Arabidopsis thaliana Mechanosensitive ion channel protein 5 (MSL5)

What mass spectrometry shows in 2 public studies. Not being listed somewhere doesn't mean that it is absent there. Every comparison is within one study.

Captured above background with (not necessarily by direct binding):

  TurboID-YFP-LTI6b pull-down vs untagged rhm1-1 background [streptavidin pull-downs from biotin-treated rhm1-1 mutant seedlings expressing TurboID-YFP-LTI6b vs streptavidin pull-downs from biotin-treated rhm1-1 mutant seedlings without TurboID construct]: quantified only in LTI6b in rhm1-1 (n=3)
  TurboID-ROP6 pull-down vs TurboID-YFP alone, both mock-treated [streptavidin pull-downs from 7-day-old Arabidopsis thaliana seedlings expressing TurboID-Venus-ROP6 vs streptavidin pull-downs from 7-day-old Arabidopsis thaliana seedlings expressing TurboID-YFP]: quantified only in ROP6 mock (n=3)
  TurboID-ROP6 pull-down vs TurboID-YFP alone, both IAA-treated [streptavidin pull-downs from 7-day-old Arabidopsis thaliana seedlings expressing TurboID-Venus-ROP6 vs streptavidin pull-downs from 7-day-old Arabidopsis thaliana seedlings expressing TurboID-YFP]: quantified only in ROP6 IAA (n=3)